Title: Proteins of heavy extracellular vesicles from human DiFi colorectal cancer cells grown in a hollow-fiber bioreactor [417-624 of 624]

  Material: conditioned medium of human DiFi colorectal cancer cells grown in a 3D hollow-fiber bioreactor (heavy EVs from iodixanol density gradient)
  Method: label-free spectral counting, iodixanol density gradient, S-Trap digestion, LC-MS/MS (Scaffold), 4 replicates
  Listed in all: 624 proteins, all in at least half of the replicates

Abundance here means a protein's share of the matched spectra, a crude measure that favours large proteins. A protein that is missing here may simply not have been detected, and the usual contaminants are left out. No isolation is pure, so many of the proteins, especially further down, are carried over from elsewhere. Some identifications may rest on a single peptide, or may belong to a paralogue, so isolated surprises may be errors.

Lysophosphatidic acid receptor 2 (LPAR2): 0.023%, found in 3 of 4; Solute carrier family 15 member 4 (SLC15A4): 0.023%; Calcium/calmodulin-dependent protein kinase type II subunit delta (CAMK2D): 0.023%, found in 3 of 4; Superoxide dismutase [Cu-Zn] (SOD1): 0.023%; Small nuclear ribonucleoprotein Sm D2 (SNRPD2): 0.023%, found in 3 of 4; RNA-binding protein RO60 (RO60): 0.023%, found in 3 of 4; Tripeptidyl-peptidase 1 (TPP1): 0.023%; Claudin domain-containing protein 1 (CLDND1): 0.023%; Cell adhesion molecule CEACAM7 (CEACAM7): 0.023%; Proteasome subunit beta type-10 (PSMB10): 0.023%; Kunitz-type protease inhibitor 1 (SPINT1): 0.023%; Amphiregulin (AREG): 0.023%; Plasma membrane calcium-transporting ATPase 4 (ATP2B4): 0.023%; Cystatin-B (CSTB): 0.023%; Phospholipid-transporting ATPase IA (ATP8A1): 0.022%, found in 3 of 4; Protein spinster homolog 1 (SPNS1): 0.022%, found in 3 of 4; AP-2 complex subunit alpha-1 (AP2A1): 0.022%, found in 3 of 4; Dihydrolipoyl dehydrogenase, mitochondrial (DLD): 0.022%, found in 3 of 4; Misshapen-like kinase 1 (MINK1): 0.022%; Glutathione synthetase (GSS): 0.022%, found in 3 of 4.
ATP synthase F(1) complex subunit alpha, mitochondrial (ATP5F1A): 0.022%; Protein XRP2 (RP2): 0.022%; Transmembrane protein 33 (TMEM33): 0.022%; Lanosterol synthase (LSS): 0.022%, found in 3 of 4; Transmembrane emp24 domain-containing protein 4 (TMED4): 0.022%; Peptidyl-prolyl cis-trans isomerase B (PPIB): 0.022%; Protein FAM3D (FAM3D): 0.022%; Myosin-9 (MYH9): 0.022%, found in 3 of 4; Large ribosomal subunit protein uL2 (RPL8): 0.022%, found in 3 of 4; Charged multivesicular body protein 2a (CHMP2A): 0.022%; ADP-ribosylation factor 4 (ARF4): 0.022%, found in 3 of 4; Receptor tyrosine-protein kinase erbB-3 (ERBB3): 0.022%; Endoplasmin (HSP90B1): 0.022%, found in 3 of 4; Transmembrane emp24 domain-containing protein 9 (TMED9): 0.022%; Membrane-associated progesterone receptor component 1 (PGRMC1): 0.022%, found in 2 of 4; ADP-ribosylation factor 5 (ARF5): 0.022%, found in 2 of 4; Annexin A5 (ANXA5): 0.022%, found in 2 of 4; Hippocalcin-like protein 1 (HPCAL1): 0.022%, found in 2 of 4; Glucosidase 2 subunit beta (PRKCSH): 0.022%, found in 2 of 4; Putative divalent cation/proton antiporter TMEM165 (TMEM165): 0.022%, found in 3 of 4.
Small nuclear ribonucleoprotein Sm D3 (SNRPD3): 0.022%, found in 3 of 4; Protein disulfide-isomerase A6 (PDIA6): 0.022%, found in 3 of 4; Keratinocyte-associated protein 3 (KRTCAP3): 0.022%; Myelin protein zero-like protein 2 (MPZL2): 0.022%, found in 3 of 4; Band 4.1-like protein 2 (EPB41L2): 0.022%, found in 3 of 4; Ras-related protein Rab-2A (RAB2A): 0.022%, found in 3 of 4; Annexin A6 (ANXA6): 0.022%, found in 3 of 4; Leukocyte surface antigen CD47 (CD47): 0.022%, found in 3 of 4; Neuropilin-1 (NRP1): 0.022%, found in 3 of 4; 14-3-3 protein eta (YWHAH): 0.022%, found in 3 of 4; Protein lifeguard 3 (TMBIM1): 0.022%, found in 3 of 4; Ephrin-B1 (EFNB1): 0.022%, found in 3 of 4; Solute carrier family 12 member 9 (SLC12A9): 0.022%, found in 3 of 4; DnaJ homolog subfamily C member 5 (DNAJC5): 0.022%, found in 3 of 4; Elongation factor Tu, mitochondrial (TUFM): 0.021%, found in 3 of 4; Neuroplastin (NPTN): 0.021%, found in 3 of 4; Cytoplasmic FMR1-interacting protein 1 (CYFIP1): 0.021%, found in 3 of 4; Laminin subunit beta-3 (LAMB3): 0.021%, found in 2 of 4; Vesicular integral-membrane protein VIP36 (LMAN2): 0.021%, found in 2 of 4; Caspase-6 (CASP6): 0.021%, found in 2 of 4.
Surfeit locus protein 4 (SURF4): 0.016%; Claudin-10 (CLDN10): 0.016%; DnaJ homolog subfamily A member 1 (DNAJA1): 0.016%; Keratin, type I cytoskeletal 19 (KRT19): 0.016%; E3 ubiquitin-protein ligase RNF167 (RNF167): 0.015%, found in 2 of 4; Adenosylhomocysteinase (AHCY): 0.015%, found in 2 of 4; Tyrosine-protein kinase Lyn (LYN): 0.015%; PDZ domain-containing protein GIPC1 (GIPC1): 0.015%; Syntaxin-4 (STX4): 0.015%, found in 3 of 4; V-type proton ATPase 116 kDa subunit a 1 (ATP6V0A1): 0.015%; Lymphocyte antigen 75 (LY75): 0.015%, found in 3 of 4; Large neutral amino acids transporter small subunit 1 (SLC7A5): 0.015%, found in 3 of 4; Flotillin-2 (FLOT2): 0.015%; Tenascin (TNC): 0.015%, found in 3 of 4; Thioredoxin domain-containing protein 5 (TXNDC5): 0.015%, found in 3 of 4; Solute carrier organic anion transporter family member 2B1 (SLCO2B1): 0.015%, found in 3 of 4; Transmembrane 7 superfamily member 3 (TM7SF3): 0.015%; Protein GPR107 (GPR107): 0.015%, found in 3 of 4; Dipeptidyl peptidase 3 (DPP3): 0.015%, found in 3 of 4; Signal recognition particle 9 kDa protein (SRP9): 0.015%, found in 3 of 4.
7-dehydrocholesterol reductase (DHCR7): 0.015%, found in 3 of 4; Plasma membrane calcium-transporting ATPase 1 (ATP2B1): 0.015%, found in 3 of 4; Ephrin type-B receptor 4 (EPHB4): 0.015%, found in 3 of 4; Ras-related protein Rab-1B (RAB1B): 0.015%, found in 3 of 4; ADP-ribosylation factor-like protein 6-interacting protein 1 (ARL6IP1): 0.015%; Charged multivesicular body protein 1b (CHMP1B): 0.015%; Protein CREG1 (CREG1): 0.015%; Charged multivesicular body protein 4b (CHMP4B): 0.015%, found in 3 of 4; Stress-70 protein, mitochondrial (HSPA9): 0.015%; E3 ubiquitin-protein ligase MIB1 (MIB1): 0.015%; Syntaxin-3 (STX3): 0.015%, found in 3 of 4; Myeloid-associated differentiation marker (MYADM): 0.015%; Hypoxanthine-guanine phosphoribosyltransferase (HPRT1): 0.015%, found in 3 of 4; Eukaryotic translation initiation factor 5A-1 (EIF5A): 0.015%, found in 3 of 4; Cell surface hyaluronidase CEMIP2 (CEMIP2): 0.015%, found in 3 of 4; AP-2 complex subunit mu (AP2M1): 0.015%, found in 3 of 4; Small ribosomal subunit protein uS15 (RPS13): 0.015%, found in 3 of 4; Kallikrein-10 (KLK10): 0.015%, found in 3 of 4; Serpin H1 (SERPINH1): 0.015%, found in 3 of 4; Telomerase protein component 1 (TEP1): 0.015%, found in 2 of 4.
DNA damage-regulated autophagy modulator protein 2 (DRAM2): 0.015%, found in 2 of 4; Alpha-mannosidase 2 (MAN2A1): 0.015%, found in 2 of 4; Vacuolar protein sorting-associated protein 4B (VPS4B): 0.015%, found in 2 of 4; Pre-mRNA-processing-splicing factor 8 (PRPF8): 0.015%, found in 2 of 4; Keratin, type I cytoskeletal 18 (KRT18): 0.015%, found in 2 of 4; Unconventional myosin-Ic (MYO1C): 0.014%, found in 3 of 4; Ectonucleotide pyrophosphatase/phosphodiesterase family member 1 (ENPP1): 0.014%, found in 3 of 4; Sodium-coupled neutral amino acid transporter 5 (SLC38A5): 0.014%, found in 3 of 4; Zinc transporter ZIP5 (SLC39A5): 0.014%, found in 3 of 4; Small ribosomal subunit protein eS10 (RPS10): 0.014%, found in 3 of 4; Myogenesis-regulating glycosidase (MYORG): 0.014%, found in 3 of 4; LLGL scribble cell polarity complex component 2 (LLGL2): 0.014%, found in 3 of 4; Protein S100-A10 (S100A10): 0.014%, found in 3 of 4; Indian hedgehog protein (IHH): 0.014%, found in 3 of 4; Aldehyde dehydrogenase 1A1 (ALDH1A1): 0.014%, found in 3 of 4; Guanine nucleotide-binding protein subunit alpha-13 (GNA13): 0.014%, found in 3 of 4; Vacuolar protein sorting-associated protein VTA1 homolog (VTA1): 0.014%, found in 3 of 4; Mechanosensitive cation channel TMEM63A (TMEM63A): 0.014%, found in 3 of 4; FERM, ARHGEF and pleckstrin domain-containing protein 2 (FARP2): 0.014%, found in 3 of 4; Ubiquitin-conjugating enzyme E2 N (UBE2N): 0.014%, found in 3 of 4.
Beta-1-syntrophin (SNTB1): 0.014%, found in 3 of 4; Glycerophosphodiester phosphodiesterase domain-containing protein 5 (GDPD5): 0.014%, found in 3 of 4; Ras-related protein Rab-11B (RAB11B): 0.014%, found in 3 of 4; Sodium- and chloride-dependent creatine transporter 1 (SLC6A8): 0.014%, found in 3 of 4; Aldo-keto reductase family 1 member C3 (AKR1C3): 0.014%, found in 3 of 4; Adhesion G-protein coupled receptor G1 (ADGRG1): 0.014%, found in 3 of 4; Serine incorporator 2 (SERINC2): 0.014%, found in 3 of 4; Vang-like protein 1 (VANGL1): 0.014%, found in 3 of 4; All-trans retinoic acid-induced differentiation factor (ATRAID): 0.014%, found in 3 of 4; V-type proton ATPase subunit E 1 (ATP6V1E1): 0.014%, found in 3 of 4; NHL repeat-containing protein 3 (NHLRC3): 0.014%, found in 3 of 4; Signal peptide peptidase-like 2B (SPPL2B): 0.014%, found in 3 of 4; ATP synthase F(1) complex subunit beta, mitochondrial (ATP5F1B): 0.014%, found in 3 of 4; Cytochrome c (CYCS): 0.014%, found in 3 of 4; Ras-related protein Rab-9A (RAB9A): 0.014%, found in 3 of 4; AP-2 complex subunit beta (AP2B1): 0.014%, found in 3 of 4; Phospholipid phosphatase 3 (PLPP3): 0.014%, found in 3 of 4; Plexin-A2 (PLXNA2): 0.014%, found in 3 of 4; Transmembrane 9 superfamily member 1 (TM9SF1): 0.014%, found in 3 of 4; Proton-transporting V-type ATPase complex assembly regulator TMEM9 (TMEM9): 0.014%, found in 3 of 4.
Band 4.1-like protein 4B (EPB41L4B): 0.014%, found in 3 of 4; Large ribosomal subunit protein eL14 (RPL14): 0.014%, found in 2 of 4; Protein RCC2 (RCC2): 0.014%, found in 2 of 4; Amyloid beta precursor like protein 2 (APLP2): 0.014%, found in 2 of 4; Bifunctional phosphoribosylaminoimidazole carboxylase/phosphoribosylaminoimidazole succinocarboxamide synthetase (PAICS): 0.014%, found in 2 of 4; Large ribosomal subunit protein eL8 (RPL7A): 0.014%, found in 2 of 4; Midkine (MDK): 0.014%, found in 2 of 4; X-ray repair cross-complementing protein 5 (XRCC5): 0.014%, found in 2 of 4; Copine-1 (CPNE1): 0.014%, found in 2 of 4; Cation-independent mannose-6-phosphate receptor (IGF2R): 0.014%, found in 2 of 4; Transmembrane protein 59 (TMEM59): 0.0081%, found in 2 of 4; Unconventional myosin-Ib (MYO1B): 0.0081%, found in 2 of 4; GTPase KRas (KRAS): 0.0081%, found in 2 of 4; GTPase NRas (NRAS): 0.0081%, found in 2 of 4; Tumor necrosis factor receptor superfamily member 21 (TNFRSF21): 0.0077%, found in 2 of 4; TRAF2 and NCK-interacting protein kinase (TNIK): 0.0077%, found in 2 of 4; Ragulator complex protein LAMTOR1 (LAMTOR1): 0.0077%, found in 2 of 4; Malate dehydrogenase, mitochondrial (MDH2): 0.0077%, found in 2 of 4; Sorting nexin-33 (SNX33): 0.0077%, found in 2 of 4; Legumain (LGMN): 0.0073%, found in 2 of 4.
Reticulon-4 (RTN4): 0.0073%, found in 2 of 4; Probable phospholipid-transporting ATPase IIA (ATP9A): 0.0073%, found in 2 of 4; Beta-galactosidase (GLB1): 0.0073%, found in 2 of 4; ERO1-like protein alpha (ERO1A): 0.0073%, found in 2 of 4; Non-selective voltage-gated ion channel VDAC2 (VDAC2): 0.0073%, found in 2 of 4; Heat shock protein 105 kDa (HSPH1): 0.0073%, found in 2 of 4; Ribonuclease T2 (RNASET2): 0.0073%, found in 2 of 4; Endoplasmic reticulum metallopeptidase 1 (ERMP1): 0.0073%, found in 2 of 4; Receptor-type tyrosine-protein phosphatase eta (PTPRJ): 0.0073%, found in 2 of 4; Polyamine-transporting ATPase 13A2 (ATP13A2): 0.0073%, found in 2 of 4; Immunoglobulin superfamily member 8 (IGSF8): 0.0073%, found in 2 of 4; Histone H2A.V (H2AZ2): 0.0073%, found in 2 of 4; Cathepsin B (CTSB): 0.0073%, found in 2 of 4; Heat shock protein 75 kDa, mitochondrial (TRAP1): 0.0073%, found in 2 of 4; Urokinase plasminogen activator surface receptor (PLAUR): 0.0073%, found in 2 of 4; Translocon-associated protein subunit alpha (SSR1): 0.0073%, found in 2 of 4; Bleomycin hydrolase (BLMH): 0.0073%, found in 2 of 4; Sodium bicarbonate cotransporter 3 (SLC4A7): 0.0073%, found in 2 of 4; Peptidyl-prolyl cis-trans isomerase FKBP4 (FKBP4): 0.0073%, found in 2 of 4; Occludin (OCLN): 0.0073%, found in 2 of 4.
Polypeptide N-acetylgalactosaminyltransferase 1 (GALNT1): 0.0073%, found in 2 of 4; Coatomer subunit alpha (COPA): 0.0073%, found in 2 of 4; Probable aminopeptidase NPEPL1 (NPEPL1): 0.0073%, found in 2 of 4; 10 kDa heat shock protein, mitochondrial (HSPE1): 0.0073%, found in 2 of 4; Vesicle-associated membrane protein 3 (VAMP3): 0.0073%, found in 2 of 4; Transient receptor potential cation channel subfamily M member 4 (TRPM4): 0.0073%, found in 2 of 4; Protein TFG (TFG): 0.0073%, found in 2 of 4; Transmembrane emp24 domain-containing protein 2 (TMED2): 0.007%, found in 2 of 4; Sarcoplasmic/endoplasmic reticulum calcium ATPase 2 (ATP2A2): 0.007%, found in 2 of 4; Tubulin alpha-1B chain (TUBA1B): 0.007%, found in 2 of 4; DNA repair nuclease/redox regulator APEX1 (APEX1): 0.007%, found in 2 of 4; Phospholipid-transporting ATPase VB (ATP10B): 0.007%, found in 2 of 4; Coatomer subunit beta' (COPB2): 0.007%, found in 2 of 4; Large ribosomal subunit protein eL30 (RPL30): 0.007%, found in 2 of 4; EH domain-containing protein 4 (EHD4): 0.007%, found in 2 of 4; BAR/IMD domain-containing adapter protein 2 (BAIAP2): 0.007%, found in 2 of 4; Sugar transporter SWEET1 (SLC50A1): 0.007%, found in 2 of 4; Desmoglein-2 (DSG2): 0.007%, found in 2 of 4; Serpin B6 (SERPINB6): 0.007%, found in 2 of 4; Ectonucleoside triphosphate diphosphohydrolase 8 (ENTPD8): 0.007%, found in 2 of 4.
Nephronectin (NPNT): 0.007%, found in 2 of 4; Dynamin-2 (DNM2): 0.007%, found in 2 of 4; Leucine-rich repeat-containing G-protein coupled receptor 5 (LGR5): 0.007%, found in 2 of 4; UDP-glucuronosyltransferase 1A10 (UGT1A10): 0.007%, found in 2 of 4; Tetraspanin-5 (TSPAN5): 0.007%, found in 2 of 4; Calnexin (CANX): 0.007%, found in 2 of 4; Large ribosomal subunit protein eL27 (RPL27): 0.007%, found in 2 of 4; Syndecan-4 (SDC4): 0.007%, found in 2 of 4.